Title: Schizosaccharomyces pombe AdoMet-dependent rRNA methyltransferase spb1 (spb1)

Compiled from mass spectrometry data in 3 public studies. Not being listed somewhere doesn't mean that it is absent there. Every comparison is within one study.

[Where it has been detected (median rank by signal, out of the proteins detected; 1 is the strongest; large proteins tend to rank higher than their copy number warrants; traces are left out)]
- cultured cells	no. 1700 of 3600 (1 study)

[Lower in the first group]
- Schizosaccharomyces pombe whole-cell lysates | phosphate-free medium for 4 h vs before starvation | 1.9×
- Schizosaccharomyces pombe whole-cell lysates | phosphate-free medium for 8 h vs before starvation | 3×
- Schizosaccharomyces pombe whole-cell lysates | phosphate-free medium for 12 h vs before starvation | 3×
- Schizosaccharomyces pombe whole-cell lysates | phosphate-free medium for 24 h vs before starvation | 2.5×

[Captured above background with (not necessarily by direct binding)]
- anti-GFP pull-downs from fission yeast cells | Hap2-GFP pull-down vs untagged control | quantified only in Hap2-GFP bait (n=3)